Title: TG 64:2

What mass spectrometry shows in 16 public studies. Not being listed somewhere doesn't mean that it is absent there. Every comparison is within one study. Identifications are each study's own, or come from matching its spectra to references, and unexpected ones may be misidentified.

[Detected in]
blood plasma (Homo sapiens) [3 studies]
K562 cells (Homo sapiens) [1 study]
HCT116 cells (Homo sapiens) [1 study]
HEK293T cells (Homo sapiens) [1 study]
blood serum (Homo sapiens) [1 study]
Hep3B cells (Homo sapiens) [1 study]
sciatic nerve (Mus musculus) [1 study]
lung airways (Mus musculus) [1 study]
heart (Mus musculus) [1 study]
inguinal adipose tissue (Mus musculus) [1 study]
perigonadal adipose tissue (Mus musculus) [1 study]
MC38 tumor (Mus musculus) [1 study]
visceral adipose tissue (Mus musculus) [1 study]
liver (Mus musculus) [1 study]
blood plasma (Rattus norvegicus) [1 study]

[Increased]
4 h after GLA fat meal vs baseline [blood plasma of healthy adult volunteers]: 1.8-fold (n=22)
lauric acid-rich diet vs normal chow, both with vehicle [plasma of female mice with experimental autoimmune encephalomyelitis]: 2.5-fold (n=9)
after meal vs before meal, control low-fat diet [blood plasma of rats fed a low-fat control diet]: 2.3-fold (n=10)
after meal vs before meal, high-fat diet [blood plasma of rats fed a high-fat diet]: 1.6-fold (n=10)
outer layer of 3D spheroid vs 2D monolayer [human HCT 116 colon carcinoma cells]: 4.2-fold (n=4)

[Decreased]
house dust mite sensitization vs saline, filtered air [microdissected lung airways of adult male BALB/c mice]: 1.5-fold (n=8)